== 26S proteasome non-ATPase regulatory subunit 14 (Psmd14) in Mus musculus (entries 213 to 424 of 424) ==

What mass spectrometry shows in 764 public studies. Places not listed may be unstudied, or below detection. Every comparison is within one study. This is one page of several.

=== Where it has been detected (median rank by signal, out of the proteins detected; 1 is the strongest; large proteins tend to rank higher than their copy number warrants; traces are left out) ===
- CT26 cells: #850 of 2100 (1 study)
- muscle: #1100 of 3500 (2 studies, 940 to 1300)
- tendon: #1100 of 3600 (1 study)
- thalamus: #1700 of 8800 (1 study)
- ML-1 cells: #1600 of 7000 (1 study)
- 4-cell embryo: #1100 of 3600 (2 studies, 1000 to 1200)
- diaphragm: #1500 of 6100 (1 study)
- lung: #1300 of 5000 (19 studies, middle half 960 to 1500)
- colon: #1100 of 3300 (12 studies, middle half 970 to 1300)
- Neuro-2a cells: #1400 of 5200 (4 studies, 540 to 1700)
- TtT/GF cells: #840 of 2000 (1 study)
- retina: #1300 of 4800 (7 studies, 710 to 2300)
- EpH4 cells: #820 of 1800 (1 study)
- forepaw: #1100 of 3500 (1 study)
- B cells: #1500 of 6000 (3 studies, 1100 to 2100)
- abscess interface (Mus musculus with Staphylococcus aureus): #910 of 2200 (1 study)
- ileum: #1500 of 6100 (1 study)
- cortico-hippocampal neurons: #1200 of 3800 (1 study)
- ventral tegmental area: #1100 of 3200 (1 study)
- kidney: #1400 of 5200 (24 studies, middle half 1100 to 1600)
- brain: #1400 of 5200 (40 studies, middle half 1100 to 1800)
- Paneth cells: #1300 of 4600 (1 study)
- flexor digitorum brevis muscle: #810 of 1700 (1 study)
- blood plasma: #980 of 2400 (1 study)
- splenic red pulp macrophages: #1600 of 6400 (1 study)
- lineage-negative bone marrow cells: #1300 of 4000 (1 study)
- lacrimal gland: #770 of 1500 (1 study)
- podocytes: #1500 of 5500 (2 studies, 1100 to 1800)
- cochlea: #780 of 1500 (1 study)
- aorta: #1300 of 4000 (4 studies, 690 to 1600)
- Paneth cells (Mus musculus with Salmonella enterica): #1400 of 4600 (1 study)
- cerebellum: #1600 of 5700 (8 studies, middle half 1300 to 1800)
- bone marrow-derived dendritic cells (Mus musculus with Murine coronavirus): #1000 of 2600 (1 study)
- prostate: #1200 of 3100 (2 studies, 1000 to 1300)
- spinal cord stem cell cultures: #1500 of 4900 (1 study)
- striatum: #1600 of 5700 (7 studies, 810 to 2200)
- hypothalamus: #1500 of 5000 (8 studies, middle half 1100 to 1700)
- cerebral cortex: #1600 of 5600 (12 studies, middle half 1200 to 2400)
- lung neutrophils: #1400 of 4000 (2 studies, 1200 to 1500)
- brainstem: #1500 of 5000 (2 studies, 1500 to 1600)
- cortex: #1400 of 4200 (3 studies, 790 to 1600)
- quadriceps muscle: #1200 of 3100 (3 studies, 700 to 1200)
- hippocampus: #1500 of 4800 (33 studies, middle half 1200 to 1800)
- sublingual gland: #1400 of 3900 (1 study)
- triceps brachii muscle: #990 of 2000 (1 study)
- macrophages: #1600 of 5500 (2 studies)
- Pfa1 embryonic fibroblasts: #970 of 1900 (1 study)
- AML cells: #1700 of 5600 (1 study)
- back skin dermis: #970 of 1900 (1 study)
- hippocampal graft (Homo sapiens with Mus musculus): #2000 of 7600 (1 study)
- ear dermis: #990 of 2000 (1 study)
- ascites: #850 of 1500 (2 studies, 490 to 1200)
- submandibular gland: #1400 of 3900 (1 study)
- mixed forebrain culture: #1300 of 3300 (1 study)
- 2-cell embryo: #1100 of 2200 (1 study)
- colon epithelium (Mus musculus with Citrobacter rodentium): #1800 of 6300 (1 study)
- glomerulus: #1500 of 4100 (4 studies, 790 to 2600)
- right atrium: #1700 of 5500 (2 studies, 1400 to 2100)
- left atrium: #1700 of 5300 (2 studies, 1300 to 2100)
- cardiomyocytes: #1500 of 3900 (2 studies, 1200 to 1700)
- liver endothelial cells: #1500 of 4100 (1 study)
- muscle satellite cells: #1200 of 2700 (1 study)
- skeletal muscle fibers: #980 of 1700 (2 studies, 960 to 990)
- CGR8 cells: #1900 of 6000 (1 study)
- Hoxb8-derived neutrophils: #1500 of 3900 (1 study)
- lung tumor: #1700 of 5000 (2 studies, 1100 to 2300)
- hippocampal CA pyramidal cell layer: #1500 of 3800 (1 study)
- frontal cortex: #1800 of 5400 (2 studies, 1500 to 2000)
- 1-cell embryo: #1200 of 2500 (1 study)
- heart infarct border zone: #1300 of 2900 (1 study)
- brain endothelial cells: #1700 of 4900 (4 studies, 1200 to 2100)
- MH22a cells: #1900 of 6300 (1 study)
- colon crypt stem cells: #990 of 1600 (1 study)
- synovial fluid: #1100 of 2000 (1 study)
- forebrain: #2200 of 7600 (1 study)
- corpus callosum: #1800 of 5100 (2 studies, 1400 to 2200)
- colon epithelial cells: #1700 of 4700 (5 studies, 680 to 2900)
- kidney (Mus musculus with Mouse kidney parvovirus): #1200 of 2100 (1 study)
- peritoneal macrophages: #2100 of 6800 (1 study)
- kidney abscess (Mus musculus with Staphylococcus aureus): #1200 of 2100 (1 study)
- cecum: #1700 of 4200 (1 study)
- bone marrow inflammatory monocytes: #2100 of 6700 (1 study)
- medial prefrontal cortex: #1300 of 2400 (1 study)
- primary hepatocytes: #1900 of 4900 (2 studies, 830 to 2900)
- astrocytes: #2200 of 6800 (2 studies, 990 to 3400)
- dentate gyrus granule cell layer: #1600 of 3700 (1 study)
- aortic root: #1300 of 2400 (1 study)
- kidney cortex: #1100 of 1700 (2 studies, 1100 to 1200)
- spinal cord: #1600 of 3300 (5 studies, 590 to 2000)
- naive CD8+ T cells: #1900 of 4700 (2 studies, 1600 to 2200)
- gastric epithelial cells: #1900 of 4400 (1 study)
- peritoneal exudate cells: #2000 of 4700 (1 study)
- dorsal root ganglion macrophages: #1300 of 1900 (1 study)
- superior mesenteric artery: #1500 of 2400 (1 study)
- alveolar type 2 cells: #1900 of 3700 (1 study)
- peritoneal mast cells: #2100 of 4700 (1 study)
- cancer-associated fibroblasts: #2400 of 5500 (1 study)
- thoracic aorta: #2900 of 7900 (1 study)
- circle of Willis: #2100 of 4000 (1 study)
- cerebrospinal fluid: #1700 of 2800 (1 study)
- KPK cells: #2100 of 3700 (1 study)
- colon (Mus musculus with Citrobacter rodentium): #2400 of 4700 (1 study)
- cortical GFP-negative cells: #2200 of 3900 (2 studies, 2000 to 2400)
- mesangial cells: #2200 of 3500 (1 study)
- glomerular endothelial cells: #2400 of 4000 (1 study)
- liver-recruited macrophages: #2600 of 4600 (1 study)
- KP-1 cells: #2300 of 3600 (1 study)
- naive CD4+ T cells: #2400 of 3800 (3 studies, 1200 to 2900)
- activated CD4+ T cells: #2800 of 4800 (1 study)
- blood myeloid cells: #3200 of 6000 (1 study)

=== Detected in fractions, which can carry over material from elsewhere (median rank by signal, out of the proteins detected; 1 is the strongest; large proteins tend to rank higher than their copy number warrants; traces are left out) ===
- C2C12 cells, nucleus: #180 of 5800 (1 study)
- small intestinal epithelial cells, cytosol: #270 of 4900 (1 study)
- hepatic stellate cells, cytosol: #260 of 3100 (1 study)
- mesothelial cells, cytosol: #330 of 4200 (1 study)
- brain, peptide fraction (molecular weight cut-off filtrate): #140 of 630 (1 study)
- bone marrow, cytoplasm: #480 of 7300 (1 study)
- neocortex, 80S ribosomes: #280 of 2200 (1 study)
- stem cells, chromatin: #390 of 4300 (1 study)
- cortical neurons, membranes: #290 of 1900 (1 study)
- C2C12 cells, cytoplasm: #560 of 6900 (1 study)
- cortical neuron soma, soma: #530 of 5800 (1 study)
- macrophages, ribosomes: #270 of 1400 (1 study)
- embryonic stem cells, cytosol: #440 of 3300 (1 study)
- embryonic stem cells, nucleus: #520 of 4200 (1 study)
- MH-S cells, extracellular vesicles: #580 of 4300 (1 study)
- hippocampus, cytosol: #800 of 7800 (1 study)
- cerebral cortex, cytosol: #820 of 8200 (1 study)
- bone marrow neutrophils, neutrophil extracellular traps: #630 of 4600 (1 study)
- embryonic fibroblasts, cytoplasm: #430 of 2000 (1 study)
- retina, membranes: #630 of 4200 (1 study)
- liver, membranes: #580 of 3500 (1 study)
- bone marrow, membranes: #950 of 8900 (1 study)
- small intestinal epithelial cells, membranes: #810 of 6400 (1 study)
- gastrocnemius muscle, soluble fraction: #670 of 4300 (1 study)
- bone marrow neutrophils, neutrophil extracellular traps (Mus musculus with SFTS virus): #680 of 4200 (1 study)
- brain endothelial cells, extracellular vesicles: #750 of 4900 (1 study)
- mesothelial cells, membranes: #830 of 6000 (1 study)
- cortical neuron neurites, neurites: #740 of 4500 (1 study)
- SCLC cells, extracellular vesicles: #540 of 2300 (1 study)
- J774 macrophages, light membranes: #630 of 3100 (1 study)
- skeletal muscle, cytosol: #450 of 1500 (1 study)
- frontal cortex, synaptosomes: #710 of 3000 (1 study)
- liver, cytoplasm: #1100 of 6600 (1 study)
- embryonic fibroblasts, membranes: #820 of 3700 (1 study)
- cortical cultures, culture medium (Mus musculus with Human alphaherpesvirus 1): #690 of 2600 (1 study)
- pluripotent stem cells, chromatin: #1000 of 5600 (1 study)
- cancer-associated fibroblasts, culture medium: #820 of 3400 (1 study)
- cortical cultures, culture medium: #710 of 2500 (1 study)
- skeletal muscle, soluble fraction: #800 of 3100 (1 study)
- liver, nucleus: #810 of 2800 (1 study)
- GT1-7 cells, mitochondria: #920 of 3400 (1 study)
- T-cell blasts, T-cell immunological synaptosomes: #910 of 3300 (1 study)
- liver, post-nuclear supernatant: #980 of 3800 (1 study)
- T-cell blasts, exosomes: #910 of 3100 (1 study)
- hepatic stellate cells, membranes: #1000 of 3900 (1 study)
- pancreas, soluble fraction: #1100 of 4000 (1 study)
- brain microvessels, microvascular fragments: #1700 of 9100 (1 study)
- primary myoblasts, cytoplasm: #1100 of 3800 (1 study)
- gonadal white adipocytes, culture medium: #1500 of 6900 (1 study)
- cerebral cortex, synaptoneurosomes: #1700 of 8600 (1 study)
- cerebral cortex, synaptosomes: #1700 of 8100 (1 study)
- heart, membranes: #1400 of 4900 (1 study)
- lung, nuclear extract: #1800 of 7400 (1 study)
- hippocampus, synaptosomes: #1900 of 8100 (1 study)

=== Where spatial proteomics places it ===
- proteasome: kidney, liver, tibialis anterior muscle
- cytosol: RAW264.7 cells

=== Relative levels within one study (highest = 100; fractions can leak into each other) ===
- liver 100, brain 69, kidney 57
- thymus 100, spleen 75, lung 43
- blastocyst 100, morula 78, 8-cell embryo 71, 4-cell embryo 55, down to late 2-cell embryo 48
- liver 100, kidney 64, brain 57
- paw skin 100, dorsal root ganglion 27, dorsal spinal cord 24, sciatic nerve 19
- fractions of neural stem cells: cytosol 100, whole 54, nucleus 12
- fractions of 4T1 cells: small extracellular vesicles 100, 2800 g pellet 94, large extracellular vesicles 87, blebbisomes 48, down to motile vesicles 8

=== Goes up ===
- splenic CD23+ B cells from mice, purified and stimulated in vitro; TLR9 ligand added vs none, in wild-type B cells stimulated with anti-IgM and anti-CD40: 1.4x (n=4)
- splenic CD23+ B cells from mice, purified and stimulated in vitro; TLR9 ligand added vs none, in Rock1 knockout B cells stimulated with anti-IgM and anti-CD40: 1.3x (n=4)
- cochleae of male BALB/c mice vs cochleae of adult male BALB/c mice; neonatal vs normal-hearing adult: 1.8x (n=3)
- mouse embryonic fibroblasts and early iPSC colonies during reprogramming with Yamanaka factors; day 3 vs day 0 of reprogramming, wild-type: 1.5x (n=3)
- medium conditioned for 24 h by gonadal white adipose tissue adipocytes from high-fat-diet-fed mice; medium from Atg7 knockout adipocytes vs medium from wild type adipocytes, both on high-fat diet: 1.7x (n=4)
- hearts of 26-day-old Bud23 fl/fl mice; Bud23 knockout (Mck-Cre) vs Cre-negative littermate control: 1.5x (n=3)
- heart tissue of mice; heterozygous Chchd10 mutant knock-in vs wild type: 1.5x (n=4)
- oocyte-like cells (mini-oocytes) induced in culture from mouse embryonic stem cells vs fully grown oocytes collected from ovaries of mice; 4F mini-oocytes (day 21) vs in vivo fully grown oocytes: 2.2x (n=3)
- oocyte-like cells (mini-oocytes) induced in culture from mouse embryonic stem cells vs fully grown oocytes collected from ovaries of mice; 8F mini-oocytes (day 21) vs in vivo fully grown oocytes: 2.2x (n=3)
- naive CD4+ T cells purified from spleens of mice; 24 h activation with anti-CD3/CD28 vs resting, young mice: 1.8x (n=3)
- primary hepatocytes isolated from liver of adult male C57BL/6NTac mice and 2D-cultured vs liver of adult male C57BL/6NTac mice; 24 h 2D culture of primary hepatocytes vs whole liver: quantified only in Cultured 24 h (n=8)
- YFP-high sorted Purkinje neurons of mice; Mfn2 knockout vs control, at 8 weeks: 2.3x (n=3)

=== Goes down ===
- splenic follicular B cells from mice, sorted and activated in culture with anti-IgM and IL-4 for 24 h; Myc knockout vs control: 2x (n=3)
- matrix vesicles isolated from extracellular matrix of MC3T3-E1 mouse osteoblast cultures; day 21 vs day 7 of osteogenic differentiation: 2.2x (n=3)
- sorted male germ cells from mouse testis; zygotene vs leptotene spermatocytes: 1.5x (n=3)
- superior mesenteric artery of 14-week-old mice; smooth muscle-specific LRP1 knockout vs wild type: 2.7x (n=4)
- tear fluid of C57BL/6 mice; female vs male, in aged mice: 1.7x (n=9)

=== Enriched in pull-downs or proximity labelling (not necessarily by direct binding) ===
- immunoprecipitates from the cytoplasmic fraction of mouse B16 melanoma cells; anti-EZH2 pull-down vs IgG control: 2.2x (n=3)
- biotin-labeled proteins enriched from mouse cerebellum after in vivo photo-proximity labeling with GRID2 nanobody Nb381-DBF and labeling reagent 2; light irradiation (100 mA) vs no light: quantified only in light 100 mA (n=2)
- immunoprecipitates from lysed sciatic dorsal root ganglia of adult mice; AMPK-alpha pull-down vs normal IgG pull-down, after sham injury: 3.7x (n=2)
- immunoprecipitates from lysed sciatic dorsal root ganglia of adult mice; AMPK-alpha pull-down vs normal IgG pull-down, after sciatic nerve axotomy: 6.4x (n=2)
- anti-FLAG pull-downs from Eif4a2-knockout mouse embryonic stem cells; FLAG-Eif4a2 PTC pull-down vs empty FLAG vector: 4.5x (n=3)
- pull-downs with avidin beads from mouse liver lysate; RACK2 pull-down vs beads without RACK2: 2.1x (n=2)
- streptavidin pull-downs from plantar paw skin of adult mice fed biotin water; Advillin-Cre TurboID vs Cre-negative control, both given biotin water: quantified only in TurboID peripheral terminals (n=9)
- Cplx4 peptide affinity purifications from detergent extracts of adult mouse retina; wild-type Cplx4 peptide pull-down vs SNARE-binding-deficient mutant Cplx4 peptide pull-down: 2.7x (n=6, technical repeats)
- pull-downs with biotinylated peptides from sciatic nerve axoplasm of mice; R3 peptide pull-down vs A3 control peptide pull-down: quantified only in R3 peptide (n=3)

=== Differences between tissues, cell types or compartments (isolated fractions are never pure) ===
- extracellular vesicles from mouse 4T1 breast cancer cells; MoVes vs small EVs: 11x lower (n=3)
- extracellular vesicles from mouse 4T1 breast cancer cells; MoVes vs large EVs: 12x lower (n=3)
- Mus musculus; brain capillary fraction vs whole brain lysate: 2.7x lower (n=4)
- Mus musculus; isolated brain endothelial cells vs full brain tissue: 1.6x lower (n=4)
- Mus musculus; GFP-positive interneurons vs GFP-negative cells, both from sham mice: 1.9x higher (n=6)
- Mus musculus; liver vs brain: 1.5x higher (n=2)
- Mus musculus liver; pericentric heterochromatin vs whole nuclei, liver: 73x lower (n=3)
- Mus musculus; liver vs brain: 1.7x higher (n=2)
- mouse neural stem cells; nucleus vs whole cell input: 4.5x lower (n=4)
- mouse neural stem cells; nucleus vs cytosol: 8.5x lower (n=4)
- Mus musculus; outer nuclear layer vs photoreceptor segments, in control mice: 1.6x lower (n=6)
- Mus musculus T-cell blasts; exosomes vs parental cell lysate: 1.6x higher (n=3)
- soleus muscle of mice, dissected into parts; tendon vs central muscle: 2.2x lower (n=4)